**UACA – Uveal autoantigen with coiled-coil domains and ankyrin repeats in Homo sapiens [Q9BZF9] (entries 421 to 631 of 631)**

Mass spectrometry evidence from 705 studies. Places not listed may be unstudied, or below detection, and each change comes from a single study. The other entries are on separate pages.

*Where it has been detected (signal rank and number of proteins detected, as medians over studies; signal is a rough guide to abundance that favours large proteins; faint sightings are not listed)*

  HMy2.C1R cells	no. 5200 of 7700 (1 study)
  HEK293 Flp-In cells	no. 5800 of 8400 (1 study)

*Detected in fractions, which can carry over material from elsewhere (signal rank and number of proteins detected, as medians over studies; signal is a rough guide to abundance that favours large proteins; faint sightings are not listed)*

  fibroblasts, organelles (Homo sapiens with Murine respirovirus)	no. 94 of 6700 (1 study)
  fibroblasts, organelles	no. 94 of 6700 (1 study)
  fibroblasts, nucleus	no. 120 of 6600 (1 study)
  fibroblasts, nucleus (Homo sapiens with Murine respirovirus)	no. 140 of 6600 (1 study)
  lung fibroblasts, extracellular matrix	no. 150 of 850 (1 study)
  cerebral cortex, microvessels	no. 420 of 6100 (1 study)
  MDA-MB-231 cells, mitochondria	no. 270 of 2100 (1 study)
  T47D cells, mitochondria	no. 280 of 2100 (1 study)
  RPE1 cells, chromatin	no. 440 of 4600 (1 study)
  MCF-12F cells, mitochondria	no. 300 of 2100 (1 study)
  UM-UC-3 cells, extracellular matrix	no. 190 of 650 (1 study)
  keratinocytes, integrin adhesion complexes	no. 310 of 1500 (1 study)
  pancreatic stellate cells, cell surface	no. 340 of 1800 (1 study)
  Huh7 cells, nucleus	no. 560 of 4200 (1 study)
  aorta, heparin cation exchange peak	no. 440 of 1900 (1 study)
  glioblastoma cells, mitochondria-associated membranes	no. 960 of 7500 (1 study)
  ASC52telo cells, extracellular vesicles	no. 690 of 3700 (1 study)
  PANC-1 cells, extracellular vesicles	no. 580 of 2500 (1 study)
  HCT116 cells, nucleus	no. 770 of 3500 (2 studies, 510 to 1000)
  RPE1 cells, DNA-protein cross-links	no. 610 of 2200 (1 study)
  fibroblasts, cytosol	no. 1000 of 6100 (1 study)
  iPSC-derived cardiac fibroblast matrix, decellularized extracellular matrix	no. 1000 of 5700 (1 study)
  fibroblasts, cytosol (Homo sapiens with Murine respirovirus)	no. 1000 of 5900 (1 study)
  MDA-MB-231 cells, nucleus	no. 930 of 4600 (1 study)
  trophectoderm stem cells, extracellular vesicles	no. 660 of 2300 (1 study)
  engineered vascular tissue, ECM-enriched extract (guanidine)	no. 1200 of 7800 (1 study)
  BEAS-2B cells, nucleus	no. 1000 of 3600 (1 study)
  IMR-90 cells, insoluble fraction	no. 1500 of 7300 (1 study)
  A549 cells, early endosomes (Homo sapiens with Influenza A virus)	no. 1800 of 7400 (1 study)
  naive pluripotent stem cells, chromatin	no. 1600 of 5600 (1 study)
  engineered vascular tissue, soluble extract	no. 2200 of 8100 (1 study)

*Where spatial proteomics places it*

  plasma membrane (UniProt gives nucleus and cytoplasm)	MRC-5 cells, HFFF2 cells, fibroblasts
  dense cytosol	MRC-5 cells, fibroblasts
  nucleosol	HCC827 cells, NCI-H322 cells

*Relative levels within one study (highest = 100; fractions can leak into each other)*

  pancreas cancer cell lines 100, soft tissue cancer cell lines 96, stomach cancer cell lines 92, kidney cancer cell lines 88, down to haematopoietic and lymphoid cancer cell lines 24
  MDA-MB-157 cells 100, HCC1143 cells 83, HCC38 cells 73, MCF7 cells 71, down to CAL-51 cells 46
  HCC1937 cells 100, MDA-MB-231 cells 71, SUM185PE cells 55, HCC1599 cells 40, down to HCC2157 cells 27
  hepatic stellate cells 100, liver sinusoidal endothelial cells 84, Kupffer cells 9
  foreskin fibroblasts 100, embryoid bodies 22, induced pluripotent stem cells 15
  HT-29 cells 100, induced pluripotent stem cells 31, RKO cells 10
  foreskin fibroblasts 100, embryoid bodies 33, embryonic stem cells 29
  foreskin fibroblasts 100, embryoid bodies 33, embryonic stem cells 22
  RPMI-7951 cells 100, A375 cells 31, SH-4 cells 30, G-361 cells 18, down to SK-MEL-1 cells 15
  SEM cells 100, TMD5 cells 99, ALL-PO cells 96, REH cells 94, down to PEER cells 16
  SU.86.86 cells 100, COR-L24 cells 30, KYSE-270 cells 11
  PNT2 cells membranes 100, Caco-2 cells membranes 28
  iPSC-derived endothelial cells 100, HUVEC 41, induced pluripotent stem cells 17
  fractions of trophectoderm stem cells: extracellular vesicles 100, whole 70, nanovesicles 23
  CAL-33 cells 100, SK-N-AS cells 65, HEK293T cells 44, Jurkat cells 23
  RPE1 cells 100, HCT116 cells 35, U2OS cells 29, HEK293T cells 26
  SNU-387 cells 100, SNU-182 cells 75, HuH-6 cells 64, PH5CH hepatocytes 45, down to HepG2 cells 11
  NCI-H1975 cells 100, LPS141 cells 91, A431 cells 77, MCF7 cells 53, down to Jurkat cells 14
  AsPC-1 cells 100, SW1990 cells 71, PANC-1 cells 60, Panc 10.05 cells 53, down to HPAC cells 38
  A549 cells 100, GAMG cells 49, U2OS cells 17, LNCaP cells 12, down to RKO cells 1
  SNU-387 cells 100, SNU-182 cells 76, Huh-6 cells 64, PH5CH cells 45, down to HepG2 cells 11
  MDA-MB-231 cells 100, BT-549 cells 5, MCF10A cells 4

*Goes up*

  human A673 Ewing sarcoma cells; 3D culture vs 2D adherent culture, control shGFP cells: 1.5-fold (n=3)
  human ASC/TERT1 adipose-derived mesenchymal stem cells carrying an empty vector; osteogenic induction for 14 days vs growth medium (day 0), mock control cells: 1.7-fold (n=3)
  human ASC/TERT1 adipose-derived mesenchymal stem cells carrying a control shRNA vector; osteogenic induction for 14 days vs growth medium (day 0), control shRNA cells: 1.6-fold (n=3)
  cultured human cells (FamC set); Torin vs DMSO: 1.4-fold (n=4)
  embryoid bodies differentiated from human hi12 iPSCs vs human hi12 induced pluripotent stem cells; embryoid bodies vs iPSCs: 1.4-fold (n=3)
  embryoid bodies differentiated from human HS980 embryonic stem cells vs human HS980 embryonic stem cells; embryoid body differentiation vs undifferentiated stem cells: 1.3-fold (n=3)
  FACS-sorted erythroid cells from in vitro differentiation of human CD34+ hematopoietic stem and progenitor cells; late basophilic stage vs proerythroblast/early basophilic stage: 2.7-fold (n=4)
  FACS-sorted erythroid cells from in vitro differentiation of human CD34+ hematopoietic stem and progenitor cells; polychromatophilic stage vs late basophilic stage: 3-fold (n=4)
  FACS-sorted erythroid cells from in vitro differentiation of human CD34+ hematopoietic stem and progenitor cells; orthochromatic stage vs polychromatophilic stage: 3.3-fold (n=4)
  microdissected parenchymal regions of pancreas from pancreatic ductal adenocarcinoma patients; neoplastic parenchyma vs histologically healthy acinar parenchyma: 1.9-fold (n=9)
  human HEK293 cells; ATP5F1B knockout vs wild type: 2.1-fold (n=3)
  human HEK293 cells; SDHA knockout vs control: 2.8-fold (n=3)
  human HEK293T cells; chronic heat stress 39 °C for 4 days vs 37 °C, wild type: 1.5-fold (n=3)
  human HEK293T cells; chronic heat stress 39 °C for 4 days vs 37 °C, Hsp90α knockout: 1.6-fold (n=3)
  human HT29 colorectal cancer cells; PHD2 and GSTP1 double knockout vs control: 1.5-fold (n=3)
  induced hepatocytes differentiated from human iPSCs in culture vs human induced pluripotent stem cells; induced hepatocytes vs iPSCs, both control: 2.5-fold (n=5)
  H9 human embryonic stem cells differentiating into induced neurons by NGN2 induction; day 2 vs day 0 of neuronal differentiation: 1.7-fold (n=2)
  H9 human embryonic stem cells differentiating into induced neurons by NGN2 induction; day 4 vs day 0 of neuronal differentiation: 2-fold (n=2)
  H9 human embryonic stem cells differentiating into induced neurons by NGN2 induction; day 6 vs day 0 of neuronal differentiation: 1.3-fold (n=2)
  small extracellular vesicles from the supernatant of human iPSC-derived astrocytes; JC polyomavirus infection (day 14) vs mock infection: 1.8-fold (n=4)
  human iPSC-derived endothelial cells vs human induced pluripotent stem cells; iPSC-derived endothelial cells (day 21) vs undifferentiated iPSCs: 6.2-fold (n=3)
  human Ff-I01 iPSCs differentiated into hepatocyte-like cells in 2D culture; day 9 of differentiation vs day 0 iPSCs: 1.4-fold (n=3)
  human Ff-I01 iPSCs differentiated into hepatocyte-like cells in 2D culture; day 11 of differentiation vs day 0 iPSCs: 2.1-fold (n=3)
  human Ff-I01 iPSCs differentiated into hepatocyte-like cells in 2D culture; day 13 of differentiation vs day 0 iPSCs: 2.8-fold (n=3)
  human Ff-I01 iPSCs differentiated into hepatocyte-like cells in 2D culture; day 17 of differentiation vs day 0 iPSCs: 2.5-fold (n=2)
  human Ff-I01 iPSCs differentiated into hepatocyte-like cells in 2D culture; day 21 of differentiation vs day 0 iPSCs: 2.1-fold (n=3)
  human jejunal enteroids derived from adult stem cells; apical-out suspension culture vs Matrigel culture, both in differentiation medium for 6 days: 2.1-fold (n=4)
  iPSC-derived kidney organoids at day 25 of differentiation; hypoxia (1% O2, 48 h) then 5-day normoxic recovery vs normoxia at day 25: 1.7-fold (n=4)
  liver tissue from patients with hepatocellular carcinoma; hepatocellular carcinoma tumor vs adjacent non-tumor tissue: 1.7-fold (n=124)
  RIPA-soluble protein fraction of human liver tissue; severe alcohol-related hepatitis vs healthy liver: 2-fold (n=11)
  human MDA-MB-231 breast cancer cells; palbociclib (7 days) vs DMSO, in serum-containing medium: 1.6-fold (n=2)
  human MDA-MB-231 breast cancer cells; palbociclib (7 days) vs DMSO, serum-free medium for the last 24 h: 1.4-fold (n=3)
  human MDA-MB-231 breast cancer cells vs human MCF-10A breast epithelial cells; MDA-MB-231 triple-negative breast cancer cells vs non-tumorigenic MCF-10A cells: 23-fold (n=9)
  human MDA-MB-231 triple-negative breast cancer cells; radioresistant vs parental (radiosensitive): 1.7-fold (n=3)
  primary human myotubes differentiated in culture from skeletal muscle myoblasts in serum-free medium; day 10 vs day 1 of differentiation, without IGF1: 1.5-fold (n=4)
  human PaTu-8902 pancreatic cancer cells; 500 nM brequinar (7 days) vs DMSO: 1.6-fold (n=3)
  human PaTu-8902 pancreatic cancer cells; 5 uM brequinar (7 days) vs DMSO: 1.5-fold (n=3)
  human ReNcell neural stem cells differentiated into neurons; day 8 vs day 0 of neuronal induction, 2D culture: 1.4-fold (n=2)
  human ReNcell neural stem cells differentiated into neurons; day 18 vs day 0 of neuronal induction, 2D culture: 1.5-fold (n=2)
  human ReNcell neural stem cells differentiated into neurons; day 3 vs day 0 of neuronal induction, 3D culture: 1.5-fold (n=2)
  human ReNcell neural stem cells differentiated into neurons; day 8 vs day 0 of neuronal induction, 3D culture: 1.7-fold (n=2)
  human ReNcell neural stem cells differentiated into neurons; day 18 vs day 0 of neuronal induction, 3D culture: 1.6-fold (n=2)
  human RPE1 cells arrested in G1 with palbociclib; palbociclib alone (enlarged) vs palbociclib plus Torin1 for 6 days: 1.4-fold (n=3)
  human SH-SY5Y neuroblastoma cells; retinoic acid then retinoic acid plus TPA in 10% FBS for 6 days vs undifferentiated: 1.6-fold (n=3)
  full-thickness skin biopsies from leg wounds of healthy older adults; 2 days after wounding vs 1 day after wounding: 7.1-fold (n=14)
  full-thickness skin biopsies from leg wounds of healthy older adults; 7 days after wounding vs 1 day after wounding: 2.3-fold (n=14)
  human U-2 OS osteosarcoma cells; 32 °C vs 37 °C in non-silencing control cells: 1.5-fold (n=4)
  human U-2 OS osteosarcoma cells; 32 °C vs 37 °C in CPSF6 knockdown cells: 1.9-fold (n=4)
  primary human umbilical vein endothelial cells (HUVEC); 1 mM glyoxal (48 h) vs untreated: 1.7-fold (n=4)
  human WPMY-1 prostate stromal cells; miR-141 overexpression vs scrambled control: 1.5-fold (n=3)

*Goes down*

  human A375 melanoma cells; riboflavin-deficient vs 1 µM riboflavin medium, 144 h: 1.5-fold (n=5)
  adrenal gland tissue from children; adrenocortical tumour vs normal adrenal tissue: 1.8-fold (n=32)
  primary B cells isolated from human peripheral blood and cultured; EBV infection (2 days) vs uninfected: 1.4-fold (n=3)
  human bone marrow-derived mesenchymal stromal cells expanded in culture; adipogenic differentiation (14 days) vs undifferentiated: 2.5-fold (n=5)
  surgically resected breast tissue from patients with triple-negative breast cancer; triple-negative breast tumor vs matched adjacent non-tumor tissue: 2.1-fold (n=9)
  human clear cell renal cell carcinoma (ccRCC) cell line cells; STBD1 siRNA knockdown vs control siRNA: 1.5-fold (n=3)
  adipocytes differentiated in culture from stromal vascular fraction cells of human subcutaneous adipose tissue; rosiglitazone vs solvent control: 1.8-fold (n=7)
  human H9 embryonic stem cells grown on Matrigel after passage on mouse feeder fibroblasts; DAP5 shRNA knockdown vs non-targeting shRNA: 1.9-fold (n=4)
  laser-microdissected epithelial cells from human fallopian tube lesions and high-grade serous carcinoma; invasive carcinoma vs FOXJ1-negative epithelium: 1.6-fold (n=6)
  human HCT116 cells; indisulam (24 h) vs DMSO: 1.5-fold (n=6)
  human Hep3B hepatoma cells with endogenous PNPLA3 (HiBiT-tagged); PNPLA3-I148M vs wild-type PNPLA3, both treated with oleic acid for 16 h: 1.3-fold (n=8)
  human HFF-1 foreskin fibroblasts; HCMV infection (48 h) vs mock, in wild-type cells: 1.7-fold (n=4)
  human HFF-1 foreskin fibroblasts; HCMV infection (72 h) vs mock, in wild-type cells: 2.1-fold (n=4)
  human HFF-1 foreskin fibroblasts; HCMV infection (48 h) vs mock, in ZAP knockout cells: 1.9-fold (n=4)
  human HFF-1 foreskin fibroblasts; HCMV infection (72 h) vs mock, in ZAP knockout cells: 2.1-fold (n=4)
  human HT-1080 fibrosarcoma cells; elesclomol with CuCl2 vs vehicle (DMSO): 1.3-fold (n=3)
  human HT-1080 fibrosarcoma cells; RSL3 vs vehicle (DMSO): 1.6-fold (n=3)
  proliferative early-passage human IMR90 lung fibroblasts; DMAG-17 (3 days) vs untreated: 2-fold (n=3)
  human hiPSC-derived Ngn2-induced neurons vs human hiPSCs; Ngn2-induced neurons (18 days) vs hiPSCs: 9.6-fold (n=2)
  H9 human embryonic stem cells differentiating into induced neurons by NGN2 induction; day 8 vs day 0 of neuronal differentiation: 1.9-fold (n=2)
  H9 human embryonic stem cells differentiating into induced neurons by NGN2 induction; day 10 vs day 0 of neuronal differentiation: 2.5-fold (n=2)
  H9 human embryonic stem cells differentiating into induced neurons by NGN2 induction; day 12 vs day 0 of neuronal differentiation: 2.9-fold (n=2)
  human iPSC-derived cells carrying doxycycline-inducible NGN2, cultured feeder-free; day 7 of neuronal induction vs undifferentiated iPSCs: 7.6-fold (n=3)
  human iPSC-derived cells carrying doxycycline-inducible NGN2, cultured feeder-free; day 14 of neuronal induction vs undifferentiated iPSCs: 5.9-fold (n=3)
  human induced pluripotent stem cells 201B7 vs human dermal fibroblasts HDF1388 in culture; iPSC 201B7 vs parental dermal fibroblasts: 3.5-fold (n=3)
  infrarenal abdominal aorta tissue from human adults; aneurysm tissue without thrombus vs control aorta: 1.7-fold (n=5)
  human KOLF2.1J iPSCs differentiated into neurons in culture; day 7 of neuronal differentiation vs undifferentiated iPSCs: 3.6-fold (n=5)
  human KOLF2.1J iPSCs differentiated into neurons in culture; day 10 of neuronal differentiation vs undifferentiated iPSCs: 190-fold (n=5)
  human KOLF2.1J iPSCs differentiated into neurons in culture; day 14 of neuronal differentiation vs undifferentiated iPSCs: 7.4-fold (n=5)
  human KOLF2.1J iPSCs differentiated into neurons in culture; day 21 of neuronal differentiation vs undifferentiated iPSCs: 5.4-fold (n=5)
  human NGN3-inducible iPSC-derived neurons (NGN3m line) differentiated in culture; day 5 vs day 0 of doxycycline-induced NGN3 differentiation: quantified only in Day 0 (n=3)
  human NGN3-inducible iPSC-derived neurons (NGN3m line) differentiated in culture; day 5 vs day 3 of doxycycline-induced NGN3 differentiation: quantified only in Day 3 (n=3)
  lung tissue of non-small cell lung cancer patients; lung tumor vs normal tumor-adjacent tissue: 2.1-fold (n=25)
  membrane proteins from human lung adenocarcinoma cell lines; CL1-5 cell line vs CL1-0 cell line: 8.5-fold (n=3)
  human MCF-7 breast cancer cells FACS-sorted from 3D spheroids; co-culture with neural progenitor cells vs spheroids alone: 1.3-fold (n=4)
  human MCF7 breast cancer cells; tamoxifen-resistant (TAMR) vs parental, both serum-starved and unstimulated: 1.7-fold (n=3)
  human mesenchymal stem cells during induced adipogenic differentiation; day 2 vs day 0 of adipogenic induction, no inhibitor: 2-fold (n=3)
  primary human myotubes differentiated in culture from skeletal muscle myoblasts in serum-free medium; IGF1 supplementation vs none, day 9 of differentiation: 1.5-fold (n=4)
  human OMM2.5 uveal melanoma cells expressing Cas9 with a doxycycline-inducible CDS2 sgRNA; doxycycline-induced CDS2 knockout vs DMSO vehicle: 1.4-fold (n=3)
  human PC3 cells; compound T (48 h) vs DMSO: 1.6-fold (n=3)
  human induced pluripotent stem cell-derived retinal pigment epithelium monolayers; 12 h after enzymatic dissociation vs undissociated monolayer: 1.3-fold (n=3)
  human SH-SY5Y neuroblastoma cells; differentiated vs undifferentiated, wild type: 1.6-fold (n=3)
  human SH-SY5Y neuroblastoma cells; differentiation for 10 days vs undifferentiated, wild type: 1.6-fold (n=3)

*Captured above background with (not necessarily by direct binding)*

  streptavidin pull-downs from human 16HBE bronchial epithelial cells; CAR-BirA BioID vs control construct: 5.1-fold (n=4)
  immunoprecipitates from human 59M ovarian cancer cells; anti-PP4C vs IgG, control shRNA: quantified only in ctrl PP4C IP (n=3)
  anti-HA pull-downs from human A549 cells expressing HA-tagged viral proteins; HA-SARS-CoV ORF9b pull-down vs control pull-down: 3.7-fold (n=4)
  PhastID proximity-labeling streptavidin pull-downs from human A549 cells; wild-type KRAS PhastID pull-down vs no-bait control: quantified only in KRAS WT bait (n=3)
  PhastID proximity-labeling streptavidin pull-downs from human A549 cells; KRAS G12C PhastID pull-down vs no-bait control: quantified only in KRAS G12C bait (n=3)
  PhastID proximity-labeling streptavidin pull-downs from human A549 cells; KRAS G12D PhastID pull-down vs no-bait control: quantified only in KRAS G12D bait (n=3)
  streptavidin pull-downs of biotinylated proteins from human ARPE-19 cells stably expressing BirA* fusions; TMEM98-BirA* pull-down vs BirA* alone: 2.7-fold (n=3)
  lncRNA RAP-MS pull-downs from human foreskin fibroblasts lytically infected with HCMV Toledo; RNA4.9 sense probe vs antisense probe: quantified only in RNA4.9 sense (n=2)
  co-immunoprecipitates from human foreskin fibroblasts (HFF); anti-PP1 pull-down vs control IgG, mock-infected, 96 h: quantified only in PP1 mock 96 h (n=3)
  streptavidin pull-downs from human Flp-In T-REx HEK293 cells expressing BirA* fusion proteins, treated with tetracycline and biotin; EPHB6-BirA*-FLAG pull-down vs YFP-BirA*-FLAG control: 15-fold (n=3)
  streptavidin pull-downs of biotinylated proteins from human HEK293 cells; TurboID-CFTR WT pull-down vs non-transfected cells: quantified only in TurboID-CFTR WT (n=4)
  anti-GFP pull-downs from human HEK293 cells; GFP-NRBP1 pull-down vs wild-type cells (no GFP), both treated with 0.5 M sorbitol for 30 min: 2.2-fold (n=5, technical repeats)
  anti-HA pull-downs from human HEK293 cells; CPOX-HA pull-down vs mock: quantified only in CPOX-HA (n=4)
  endogenous immunopurifications from human HEK293A cells; YAP1 antibody IP in parental cells vs YAP1 antibody IP in YAP1 knockout cells: 3.4-fold (n=3)
  streptavidin pull-downs of biotinylated proteins from human HEK-293T cells expressing BioID2; MAP4K4-BioID2 (C-terminal fusion) pull-down vs BioID2 alone: quantified only in C-term MAP4K4 (n=3)
  streptavidin pull-downs of biotinylated proteins from human HEK-293T cells expressing BioID2; BioID2-MAP4K4 (N-terminal fusion) pull-down vs BioID2 alone: quantified only in N-term MAP4K4 (n=3)
  streptavidin pull-downs from human HEK293T cells; miniTurbo-CSNK1G1 (30 min biotin) vs miniTurbo-V5 alone (60 min biotin): quantified only in CK1γ1 bait (n=3)
  streptavidin pull-downs from human HEK293T cells; miniTurbo-CSNK1G3 (30 min biotin) vs miniTurbo-V5 alone (60 min biotin): quantified only in CK1γ3 bait (n=3)
  streptavidin pull-downs from human HEK293 T-REx cells expressing BirA*-FLAG fusions, induced with tetracycline and treated with biotin; EPHA2-BirA*-FLAG BioID vs YFP-BirA*-FLAG control: quantified only in EPHA2 BioID (n=3)
  streptavidin pull-downs of biotinylated proteins from human HEK293 T-REx cells expressing miniTurboID-V5; PRICKLE3 miniTurboID vs miniTurboID alone: 7.8-fold (n=5)
  streptavidin pull-downs from human HLF hepatocellular carcinoma cells expressing doxycycline-induced BirA-tagged proteins; BirA-alpha-catenin pull-down vs BirA empty vector: quantified only in BirA-CTNNA1 (n=3)
  anti-AAK1 immunoprecipitates from human hTERT RPE1 cells; anti-AAK1 IP from wild-type vs AAK1 knockout cells: 11-fold (n=4)
  anti-FLAG pull-downs from human umbilical vein endothelial cells (HUVECs) transduced with adenovirus; FLAG-YAP S127A pull-down vs GFP control pull-down: quantified only in YAP bait (n=3)
  streptavidin BioID pull-downs from human LX-2 hepatic stellate cells; BirA-YAP pull-down vs BirA empty: 4.8-fold (n=3)
  anti-MFN2 immunoprecipitations from human MShef11 embryonic stem cells vs anti-IgG control immunoprecipitations from human MShef11 embryonic stem cells; MFN2 pull-down vs IgG control pull-down, in wild-type cells: 5.3-fold (n=3)
  streptavidin pull-downs of biotinylated proteins from human RPE1 cells stably expressing mCherry-p62; miniTurbo-mCherry-p62 proximity labelling vs mCherry-p62 without miniTurbo: 4-fold (n=4)

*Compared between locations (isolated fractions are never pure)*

  Homo sapiens A549 cells; late vs early endosomes, infected without amphotericin B: 2.5-fold lower (n=3)
  guanidine-HCl extracts of thoracic aortic aneurysm tissue from patients; anion exchange late peak vs protein extract: 27-fold lower (n=4)
  guanidine-HCl extracts of thoracic aortic aneurysm tissue from patients; heparin cation exchange peak vs protein extract: 3.8-fold higher (n=4)
  Homo sapiens; cancer-associated fibroblasts vs cancer cell lines: 2.9-fold higher (n=3)
  Homo sapiens; fibroblasts vs iPSCs: 6.5-fold higher (n=3)
  Homo sapiens; foreskin fibroblasts vs H9 embryonic stem cells: 3.5-fold higher (n=3)
  Homo sapiens; foreskin fibroblasts vs HS980 embryonic stem cells: 4.1-fold higher (n=3)
  Homo sapiens; immortalized HCMEC/D3 cells vs primary HBMVEC: 2.1-fold higher (n=3)
  Homo sapiens HEK293F cells; nuclear fraction vs cytoplasmic fraction: 3.8-fold higher (n=4)
  human HEK293T cells expressing cleavable epitope-tagged REEP5; microsomes vs cell lysate: 1.4-fold lower (n=3)
  Homo sapiens; hepatic stellate cells vs hepatocytes: quantified only in Stellate cells (n=3)
  Homo sapiens; HepG2 cells vs PH5CH hepatocytes: 4.2-fold lower (n=3)
  Homo sapiens; HLE cells vs PH5CH hepatocytes: 1.5-fold lower (n=3)
  Homo sapiens; HT-29 cells vs iPSCs: 3.2-fold higher (n=3)
  Homo sapiens; HUVECs vs iPSCs: 2.4-fold higher (n=3)
  extracellular vesicles from conditioned medium of human Jurkat cells; 100,000 g pellet vs 10,000 g pellet: 1.7-fold lower (n=3)
  Homo sapiens; KURAMOCHI vs CAOV3 cells: 2.5-fold lower (n=6)
  extracellular vesicles from human MDA-MB-231 breast cancer cells; MoVes vs small EVs: 2-fold higher (n=3)
  Homo sapiens; stroma vs tumor epithelium: 1.8-fold higher (n=15)
  Homo sapiens; RKO cells vs iPSCs: 3-fold lower (n=3)
  Homo sapiens; fibroblast-like synoviocytes vs mesenchymal stromal cells: 1.7-fold higher (n=5)

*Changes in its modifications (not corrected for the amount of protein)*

  S1296 phosphorylation (Q9BZF9): human cardiac myocytes (HCM) in culture; 10% serum (10 min) vs untreated: 5.6-fold higher (n=4)
  S1353 phosphorylation (Q9BZF9): human HCT116 cells; Salmonella infection (30 min) vs uninfected: 3.9-fold higher (n=3)
  S1353 phosphorylation (Q9BZF9): human HCT116 cells; Salmonella infection for 2 h vs 30 min: 2.6-fold lower (n=3)
  S1353 phosphorylation (Q9BZF9): human MCF7 breast cancer cells; long-term estrogen-deprived (LTED) vs parental, both serum-starved and unstimulated: 4.7-fold higher (n=3)
  S1353 phosphorylation (Q9BZF9): human ML-1 cells; 10% serum (10 min) vs untreated: 1.7-fold lower (n=4)
  S1353 phosphorylation (Q9BZF9): human RPE1 epithelial cells; DYRK1B-SFB overexpression (doxycycline, 36 h) vs DYRK1B control line: 2.7-fold higher (n=2)
  S1353 phosphorylation (Q9BZF9): human SW-480 colorectal adenocarcinoma cells; LB-100 (4 µM, 12 h) vs untreated: 4.1-fold higher (n=4)
  S271 phosphorylation (Q9BZF9): human retinal pigment epithelial cells; okadaic acid vs untreated: 2.4-fold higher (n=3)
  S410 phosphorylation (Q9BZF9): human A549 cells; HBSS starvation (1 h) vs fed DMEM: 1.8-fold lower (n=6)
  T259 phosphorylation (Q9BZF9): human retinal pigment epithelial cells; USP7 inhibitor (2 h) vs untreated: 1.5-fold higher (n=3)
  T259 phosphorylation (Q9BZF9): human retinal pigment epithelial cells; USP7 inhibitor (4 h) vs untreated: 1.6-fold higher (n=2)
  T259 phosphorylation (Q9BZF9): human retinal pigment epithelial cells; okadaic acid vs untreated: 11-fold higher (n=3)
  T278 phosphorylation (Q9BZF9): human cardiac myocytes (HCM) in culture; 10% serum (10 min) vs untreated: 1.7-fold lower (n=4)